# Proteome of laser-microdissected α-SMA-positive stromal regions from a human gastric cancer FFPE section (rows 1–309 of 1548)

A formalin-fixed, paraffin-embedded gastric cancer section from one patient was stained by multiplex immunohistochemistry. α-Smooth muscle actin (α-SMA) was used to mark cancer-associated fibroblasts, alongside pan-cytokeratin for cancer cells and CD45 for immune cells. α-SMA-positive stromal regions were isolated by laser capture microdissection and measured by data-independent acquisition mass spectrometry.

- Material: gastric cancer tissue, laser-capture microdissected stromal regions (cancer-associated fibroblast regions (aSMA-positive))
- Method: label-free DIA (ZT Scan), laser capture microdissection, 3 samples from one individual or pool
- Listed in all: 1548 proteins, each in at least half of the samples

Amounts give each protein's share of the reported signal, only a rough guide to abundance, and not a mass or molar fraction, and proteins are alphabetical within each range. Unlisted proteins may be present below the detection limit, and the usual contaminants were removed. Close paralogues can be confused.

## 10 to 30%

| symbol | accession | description |
| --- | --- | --- |
| ACTG1 | P63261 | Actin, cytoplasmic 2 |

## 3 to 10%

| gene | accession | description |
| --- | --- | --- |
| ALB | P02768 | Albumin |
| FBN1 | P35555 | Fibrillin-1 |

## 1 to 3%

| symbol | protein id | description |
| --- | --- | --- |
| COL6A3 | P12111 | Collagen alpha-3(VI) chain |
| DEFA1/DEFA3 | P59665 | Neutrophil defensin 1 |
| DES | P17661 | Desmin |
| H2AC4/H2AC25/H2AC6 | P04908 | Histone H2A type 1-B/E |
| H2BC12/H2BC5/H2BC4/… | O60814 | Histone H2B type 1-K |
| H3C1 | P68431 | Histone H3.1 |
| H4C1 | P62805 | Histone H4 |
| KRT8 | P05787 | Keratin, type II cytoskeletal 8 |
| TPM2 | P07951 | Tropomyosin beta chain |
| VIM | P08670 | Vimentin |

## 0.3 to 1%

| gene name | protein id | protein |
| --- | --- | --- |
| ACTA2 | P62736 | Actin, aortic smooth muscle |
| ACTBL2 | Q562R1 | Beta-actin-like protein 2 |
| ACTN1 | P12814 | Alpha-actinin-1 |
| ANXA2 | P07355 | Annexin A2 |
| ANXA5 | P08758 | Annexin A5 |
| CNN1 | P51911 | Calponin-1 |
| COL1A2 | P08123 | Collagen alpha-2(I) chain |
| COL3A1 | P02461 | Collagen alpha-1(III) chain |
| COL6A1 | P12109 | Collagen alpha-1(VI) chain |
| COL6A2 | P12110 | Collagen alpha-2(VI) chain |
| COL8A1 | P27658 | Collagen alpha-1(VIII) chain |
| DSP | P15924 | Desmoplakin |
| EEF1A1/EEF1A1P5 | P68104 | Elongation factor 1-alpha 1 |
| EMILIN1 | Q9Y6C2 | EMILIN-1 |
| FLNA | P21333 | Filamin-A |
| GAPDH | P04406 | Glyceraldehyde-3-phosphate dehydrogenase |
| HBB | P68871 | Hemoglobin subunit beta |
| HSPB1 | P04792 | Heat shock protein beta-1 |
| IGHA1 | P01876 | Immunoglobulin heavy constant alpha 1 |
| IGHA2 | P01877 | Immunoglobulin heavy constant alpha 2 |
| IGHG1 | P01857 | Immunoglobulin heavy constant gamma 1 |
| IGHG2 | P01859 | Immunoglobulin heavy constant gamma 2 |
| IGHG3 | P01860 | Immunoglobulin heavy constant gamma 3 |
| LDHA | P00338 | L-lactate dehydrogenase A chain |
| LMNA | P02545 | Prelamin-A/C |
| MFAP2 | P55001 | Microfibrillar-associated protein 2 |
| MYH9 | P35579 | Myosin-9 |
| PRDX1 | Q06830 | Peroxiredoxin-1 |
| S100A6 | P06703 | Protein S100-A6 |
| TAGLN | Q01995 | Transgelin |
| TGM2 | P21980 | Protein-glutamine gamma-glutamyltransferase 2 |
| TUBA1B | P68363 | Tubulin alpha-1B chain |
| TUBB4B | P68371 | Tubulin beta-4B chain |
| YWHAB | P31946 | 14-3-3 protein beta/alpha |

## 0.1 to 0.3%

| gene name | accession | protein |
| --- | --- | --- |
| ALDOA | P04075 | Fructose-bisphosphate aldolase A |
| ANXA6 | P08133 | Annexin A6 |
| AOC3 | Q16853 | Amine oxidase [copper-containing] 3 |
| APCS | P02743 | Serum amyloid P-component |
| ARG1 | P05089 | Arginase-1 |
| ATP5F1A | P25705 | ATP synthase F(1) complex subunit alpha, mitochondrial |
| AZGP1 | P25311 | Zinc-alpha-2-glycoprotein |
| CALD1 | Q05682 | Caldesmon |
| CFL1 | P23528 | Cofilin-1 |
| COL1A1 | P02452 | Collagen alpha-1(I) chain |
| DPYSL3 | Q14195 | Dihydropyrimidinase-related protein 3 |
| EEF2 | P13639 | Elongation factor 2 |
| EFEMP1 | Q12805 | EGF-containing fibulin-like extracellular matrix protein 1 |
| ENO1 | P06733 | Alpha-enolase |
| FABP5 | Q01469 | Fatty acid-binding protein 5 |
| FBLN5 | Q9UBX5 | Fibulin-5 |
| FN1 | P02751 | Fibronectin |
| GSN | P06396 | Gelsolin |
| H1-2 | P16403 | Histone H1.2 |
| H1-4 | P10412 | Histone H1.4 |
| H2BC1 | Q96A08 | Histone H2B type 1-A |
| H3-7 | Q5TEC6 | Histone H3-7 |
| HSP90AB1 | P08238 | Heat shock protein HSP 90-beta |
| HSP90B1 | P14625 | Endoplasmin |
| HSPA1A/HSPA1B | P0DMV8 | Heat shock 70 kDa protein 1A |
| HSPA5 | P11021 | Endoplasmic reticulum chaperone BiP |
| HSPA8 | P11142 | Heat shock cognate 71 kDa protein |
| IGHM | P01871 | Immunoglobulin heavy constant mu |
| IGKV3-20 | P01619 | Immunoglobulin kappa variable 3-20 |
| IGLC2/IGLC3 | P0DOY2 | Immunoglobulin lambda constant 2 |
| LAMA5 | O15230 | Laminin subunit alpha-5 |
| LGALS3 | P17931 | Galectin-3 |
| LGALS7 | P47929 | Galectin-7 |
| LMNB2 | Q03252 | Lamin-B2 |
| LUM | P51884 | Lumican |
| MFAP4 | P55083 | Microfibril-associated glycoprotein 4 |
| MIF | P14174 | Macrophage migration inhibitory factor |
| MSN | P26038 | Moesin |
| MYH11 | P35749 | Myosin-11 |
| MYL6 | P60660 | Myosin light polypeptide 6 |
| PCDHB15 | Q9Y5E8 | Protocadherin beta-15 |
| PKM | P14618 | Pyruvate kinase PKM |
| PLA2G2A | P14555 | Phospholipase A2, membrane associated |
| PLEC | Q15149 | Plectin |
| POTEKP | Q9BYX7 | Putative beta-actin-like protein 3 |
| SFN | P31947 | 14-3-3 protein sigma |
| SLC25A5 | P05141 | ADP/ATP translocase 2 |
| TAGLN2 | P37802 | Transgelin-2 |
| TF | P02787 | Serotransferrin |
| TGFBI | Q15582 | Transforming growth factor-beta-induced protein ig-h3 |
| TLN1 | Q9Y490 | Talin-1 |
| TPM1 | P09493 | Tropomyosin alpha-1 chain |
| TUBB2A | Q13885 | Tubulin beta-2A chain |
| UBB/UBC/RPS27A/… | P0CG47 | Polyubiquitin-B |
| VCL | P18206 | Vinculin |
| VTN | P04004 | Vitronectin |
| WDR1 | O75083 | WD repeat-containing protein 1 |

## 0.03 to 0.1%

| gene | accession | name |
| --- | --- | --- |
| A1BG | P04217 | Alpha-1B-glycoprotein |
| A2M | P01023 | Alpha-2-macroglobulin |
| ACAT1 | P24752 | Acetyl-CoA acetyltransferase, mitochondrial |
| ACTN4 | O43707 | Alpha-actinin-4 |
| ADH5 | P11766 | Alcohol dehydrogenase class-3 |
| AHCY | P23526 | Adenosylhomocysteinase |
| AHNAK | Q09666 | Neuroblast differentiation-associated protein AHNAK |
| AMBP | P02760 | Protein AMBP |
| ANXA1 | P04083 | Annexin A1 |
| ANXA11 | P50995 | Annexin A11 |
| ANXA4 | P09525 | Annexin A4 |
| ANXA7 | P20073 | Annexin A7 |
| AP2S1 | P53680 | AP-2 complex subunit sigma |
| APOA1 | P02647 | Apolipoprotein A-I |
| ARF3/ARF1 | P61204 | ADP-ribosylation factor 3 |
| ARPC3 | O15145 | Actin-related protein 2/3 complex subunit 3 |
| ARPC4 | P59998 | Actin-related protein 2/3 complex subunit 4 |
| ATP5F1B | P06576 | ATP synthase F(1) complex subunit beta, mitochondrial |
| BGN | P21810 | Biglycan |
| BPIFB1 | Q8TDL5 | BPI fold-containing family B member 1 |
| C3 | P01024 | Complement C3 |
| CAPN1 | P07384 | Calpain-1 catalytic subunit |
| CAT | P04040 | Catalase |
| CLIC1 | O00299 | Chloride intracellular channel protein 1 |
| CLTC | Q00610 | Clathrin heavy chain 1 |
| CLU | P10909 | Clusterin |
| COL10A1 | Q03692 | Collagen alpha-1(X) chain |
| COL14A1 | Q05707 | Collagen alpha-1(XIV) chain |
| COL18A1 | P39060 | Collagen alpha-1(XVIII) chain |
| COL4A1 | P02462 | Collagen alpha-1(IV) chain |
| COL4A2 | P08572 | Collagen alpha-2(IV) chain |
| COPA | P53621 | Coatomer subunit alpha |
| CORO1A | P31146 | Coronin-1A |
| CORO1C | Q9ULV4 | Coronin-1C |
| CROCC | Q5TZA2 | Rootletin |
| CRYZ | Q08257 | Quinone oxidoreductase |
| CSRP1 | P21291 | Cysteine and glycine-rich protein 1 |
| CTSD | P07339 | Cathepsin D |
| CTSG | P08311 | Cathepsin G |
| CYB5R3 | P00387 | NADH-cytochrome b5 reductase 3 |
| DDOST | P39656 | Dolichyl-diphosphooligosaccharide--protein glycosyltransferase 48 kDa subunit |
| DDX39B | Q13838 | Spliceosome RNA helicase DDX39B |
| DLST | P36957 | Dihydrolipoyllysine-residue succinyltransferase component of 2-oxoglutarate dehydrogenase complex, mitochondrial |
| DPYSL2 | Q16555 | Dihydropyrimidinase-related protein 2 |
| DSTN | P60981 | Destrin |
| EEF1G | P26641 | Elongation factor 1-gamma |
| EIF4A2 | Q14240 | Eukaryotic initiation factor 4A-II |
| ELANE | P08246 | Neutrophil elastase |
| ELN | P15502 | Elastin |
| ENO2 | P09104 | Gamma-enolase |
| ENTPD1 | P49961 | Ectonucleoside triphosphate diphosphohydrolase 1 |
| EPX | P11678 | Eosinophil peroxidase |
| FBLN1 | P23142 | Fibulin-1 |
| FGB | P02675 | Fibrinogen beta chain |
| FLNB | O75369 | Filamin-B |
| FTH1 | P02794 | Ferritin heavy chain |
| GANAB | Q14697 | Neutral alpha-glucosidase AB |
| GATD3 | P0DPI2 | Glutamine amidotransferase-like class 1 domain-containing protein 3, mitochondrial |
| GCA | P28676 | Grancalcin |
| GDI2 | P50395 | Rab GDP dissociation inhibitor beta |
| GNAI2 | P04899 | Guanine nucleotide-binding protein G(i) subunit alpha-2 |
| GNB2 | P62879 | Guanine nucleotide-binding protein G(I)/G(S)/G(T) subunit beta-2 |
| GNG12 | Q9UBI6 | Guanine nucleotide-binding protein G(I)/G(S)/G(O) subunit gamma-12 |
| GPNMB | Q14956 | Transmembrane glycoprotein NMB |
| GSDMA | Q96QA5 | Gasdermin-A |
| H1-0 | P07305 | Histone H1.0 |
| H1-10 | Q92522 | Histone H1.10 |
| HADHB | P55084 | Trifunctional enzyme subunit beta, mitochondrial |
| HBA1 | P69905 | Hemoglobin subunit alpha |
| HK1 | P19367 | Hexokinase-1 |
| HNRNPA2B1 | P22626 | Heterogeneous nuclear ribonucleoproteins A2/B1 |
| HNRNPC | P07910 | Heterogeneous nuclear ribonucleoproteins C1/C2 |
| HNRNPDL | O14979 | Heterogeneous nuclear ribonucleoprotein D-like |
| HNRNPR | O43390 | Heterogeneous nuclear ribonucleoprotein R |
| HNRNPU | Q00839 | Heterogeneous nuclear ribonucleoprotein U |
| HP | P00738 | Haptoglobin |
| HPX | P02790 | Hemopexin |
| HSD17B10 | Q99714 | 3-hydroxyacyl-CoA dehydrogenase type-2 |
| HSPA2 | P54652 | Heat shock-related 70 kDa protein 2 |
| HSPD1 | P10809 | 60 kDa heat shock protein, mitochondrial |
| HSPE1 | P61604 | 10 kDa heat shock protein, mitochondrial |
| HSPG2 | P98160 | Basement membrane-specific heparan sulfate proteoglycan core protein |
| IDH2 | P48735 | Isocitrate dehydrogenase [NADP], mitochondrial |
| IGHG4 | P01861 | Immunoglobulin heavy constant gamma 4 |
| IGHV3-49 | A0A0A0MS15 | Immunoglobulin heavy variable 3-49 |
| IGHV3-74 | A0A0B4J1X5 | Immunoglobulin heavy variable 3-74 |
| IGHV4-61/IGHV4-39/IGHV4-59/… | A0A0C4DH41 | Immunoglobulin heavy variable 4-61 |
| IGKC | P01834 | Immunoglobulin kappa constant |
| IGKV4-1 | P06312 | Immunoglobulin kappa variable 4-1 |
| IQGAP1 | P46940 | Ras GTPase-activating-like protein IQGAP1 |
| ITGA1 | P56199 | Integrin alpha-1 |
| ITGA7 | Q13683 | Integrin alpha-7 |
| JCHAIN | P01591 | Immunoglobulin J chain |
| JUP | P14923 | Junction plakoglobin |
| KRT19 | P08727 | Keratin, type I cytoskeletal 19 |
| LAMA4 | Q16363 | Laminin subunit alpha-4 |
| LAMB2 | P55268 | Laminin subunit beta-2 |
| LAMC1 | P11047 | Laminin subunit gamma-1 |
| LAP3 | P28838 | Cytosol aminopeptidase |
| LCP1 | P13796 | Plastin-2 |
| LDHB | P07195 | L-lactate dehydrogenase B chain |
| LGALS1 | P09382 | Galectin-1 |
| LLGL2 | Q6P1M3 | LLGL scribble cell polarity complex component 2 |
| LPP | Q93052 | Lipoma-preferred partner |
| LTBP1 | Q14766 | Latent-transforming growth factor beta-binding protein 1 |
| LTBP2 | Q14767 | Latent-transforming growth factor beta-binding protein 2 |
| LTF | P02788 | Lactotransferrin |
| LYZ | P61626 | Lysozyme C |
| MACROH2A1 | O75367 | Core histone macro-H2A.1 |
| MANF | P55145 | Mesencephalic astrocyte-derived neurotrophic factor |
| MAPK1 | P28482 | Mitogen-activated protein kinase 1 |
| MDH2 | P40926 | Malate dehydrogenase, mitochondrial |
| MFAP5 | Q13361 | Microfibrillar-associated protein 5 |
| MPO | P05164 | Myeloperoxidase |
| MT-CO2 | P00403 | Cytochrome c oxidase subunit 2 |
| MVP | Q14764 | Major vault protein |
| MYADM | Q96S97 | Myeloid-associated differentiation marker |
| MYH10 | P35580 | Myosin-10 |
| MYL12B/MYL12A | O14950 | Myosin regulatory light chain 12B |
| MYL9 | P24844 | Myosin regulatory light polypeptide 9 |
| MYO1C | O00159 | Unconventional myosin-Ic |
| MYO1G | B0I1T2 | Unconventional myosin-Ig |
| NAMPT | P43490 | Nicotinamide phosphoribosyltransferase |
| NCL | P19338 | Nucleolin |
| NID2 | Q14112 | Nidogen-2 |
| NNMT | P40261 | Nicotinamide N-methyltransferase |
| NONO | Q15233 | Non-POU domain-containing octamer-binding protein |
| OGN | P20774 | Mimecan |
| OGT | O15294 | UDP-N-acetylglucosamine--peptide N-acetylglucosaminyltransferase 110 kDa subunit |
| PALLD | Q8WX93 | Palladin |
| PARK7 | Q99497 | Parkinson disease protein 7 |
| PARVA | Q9NVD7 | Alpha-parvin |
| PDIA3 | P30101 | Protein disulfide-isomerase A3 |
| PDLIM4 | P50479 | PDZ and LIM domain protein 4 |
| PDLIM7 | Q9NR12 | PDZ and LIM domain protein 7 |
| PEBP1 | P30086 | Phosphatidylethanolamine-binding protein 1 |
| PFKL | P17858 | ATP-dependent 6-phosphofructokinase, liver type |
| PFKM | P08237 | ATP-dependent 6-phosphofructokinase, muscle type |
| PGK1 | P00558 | Phosphoglycerate kinase 1 |
| PGM5 | Q15124 | Phosphoglucomutase-like protein 5 |
| PHB1 | P35232 | Prohibitin 1 |
| PIGR | P01833 | Polymeric immunoglobulin receptor |
| POF1B | Q8WVV4 | Protein POF1B |
| PPIA | P62937 | Peptidyl-prolyl cis-trans isomerase A |
| PPIB | P23284 | Peptidyl-prolyl cis-trans isomerase B |
| PRDX2 | P32119 | Peroxiredoxin-2 |
| PRDX3 | P30048 | Thioredoxin-dependent peroxide reductase, mitochondrial |
| PRDX6 | P30041 | Peroxiredoxin-6 |
| PRELP | P51888 | Prolargin |
| PRG2 | P13727 | Bone marrow proteoglycan |
| PRKDC | P78527 | DNA-dependent protein kinase catalytic subunit |
| PSMA1 | P25786 | Proteasome subunit alpha type-1 |
| PSMA4 | P25789 | Proteasome subunit alpha type-4 |
| PSME1 | Q06323 | Proteasome activator complex subunit 1 |
| RAB1A | P62820 | Ras-related protein Rab-1A |
| RAC1 | P63000 | Ras-related C3 botulinum toxin substrate 1 |
| RACK1 | P63244 | Small ribosomal subunit protein RACK1 |
| RAP1B | P61224 | Ras-related protein Rap-1b |
| RHOC/RHOA | P08134 | Rho-related GTP-binding protein RhoC |
| RPL13 | P26373 | Large ribosomal subunit protein eL13 |
| RPL6 | Q02878 | Large ribosomal subunit protein eL6 |
| RPL8 | P62917 | Large ribosomal subunit protein uL2 |
| RPS13 | P62277 | Small ribosomal subunit protein uS15 |
| RPS15A | P62244 | Small ribosomal subunit protein uS8 |
| RPS16 | P62249 | Small ribosomal subunit protein uS9 |
| RPS25 | P62851 | Small ribosomal subunit protein eS25 |
| RPS26 | P62854 | Small ribosomal subunit protein eS26 |
| RPS3 | P23396 | Small ribosomal subunit protein uS3 |
| RPS4X | P62701 | Small ribosomal subunit protein eS4, X isoform |
| RPS9 | P46781 | Small ribosomal subunit protein uS4 |
| RPSA | P08865 | Small ribosomal subunit protein uS2 |
| S100A11 | P31949 | Protein S100-A11 |
| S100A4 | P26447 | Protein S100-A4 |
| S100A8 | P05109 | Protein S100-A8 |
| S100A9 | P06702 | Protein S100-A9 |
| SERPINA1 | P01009 | Alpha-1-antitrypsin |
| SERPINA3 | P01011 | Alpha-1-antichymotrypsin |
| SLC25A3 | Q00325 | Solute carrier family 25 member 3 |
| SMTN | P53814 | Smoothelin |
| SNRPB/SNRPN | P14678 | Small nuclear ribonucleoprotein-associated proteins B and B' |
| SOD2 | P04179 | Superoxide dismutase [Mn], mitochondrial |
| SOD3 | P08294 | Extracellular superoxide dismutase [Cu-Zn] |
| SPTBN1 | Q01082 | Spectrin beta chain, non-erythrocytic 1 |
| SRPRB | Q9Y5M8 | Signal recognition particle receptor subunit beta |
| SRSF4/SRSF6 | Q08170 | Serine/arginine-rich splicing factor 4 |
| STOM | P27105 | Stomatin |
| TGFB1I1 | O43294 | Transforming growth factor beta-1-induced transcript 1 protein |
| TIMP3 | P35625 | Metalloproteinase inhibitor 3 |
| TMEM109 | Q9BVC6 | Voltage-gated monoatomic cation channel TMEM109 |
| TMEM43 | Q9BTV4 | Transmembrane protein 43 |
| TOGARAM1 | Q9Y4F4 | TOG array regulator of axonemal microtubules protein 1 |
| TPI1 | P60174 | Triosephosphate isomerase |
| TPM4 | P67936 | Tropomyosin alpha-4 chain |
| TUBA3C/TUBA3D | P0DPH7 | Tubulin alpha-3C chain |
| TUBB | P07437 | Tubulin beta chain |
| TUBB6 | Q9BUF5 | Tubulin beta-6 chain |
| TUFM | P49411 | Elongation factor Tu, mitochondrial |
| TXN | P10599 | Thioredoxin |
| TXNDC5 | Q8NBS9 | Thioredoxin domain-containing protein 5 |
| TYMP | P19971 | Thymidine phosphorylase |
| VCAN | P13611 | Versican core protein |
| VCP | P55072 | Transitional endoplasmic reticulum ATPase |
| WDR91 | A4D1P6 | WD repeat-containing protein 91 |

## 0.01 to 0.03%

| gene | accession | protein |
| --- | --- | --- |
| ARL6IP5 | O75915 | PRA1 family protein 3 |
| PFN1 | P07737 | Profilin-1 |

Extracellular matrix proteins are prominent: fibrillin-1, collagens I, III, VI and VIII, EMILIN-1 and MFAP2. Contractile proteins are also high, including ACTA2, calponin-1, tropomyosin beta and desmin. Because α-SMA also marks smooth muscle, part of this signal may come from the muscular wall and vessels rather than fibroblasts alone, and the immunoglobulins, hemoglobin and keratin 8 show plasma cells, blood and some tumor carry-over.